Glycine max C6SWG3 (40S ribosomal protein S15)

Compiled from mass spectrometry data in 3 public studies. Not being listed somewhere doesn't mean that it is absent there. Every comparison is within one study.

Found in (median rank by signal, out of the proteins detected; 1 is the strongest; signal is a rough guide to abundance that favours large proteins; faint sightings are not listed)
- alternative protein food  #320 of 4300 (1 study)
- seed  #650 of 3500 (1 study)
- leaf  #2800 of 7200 (1 study)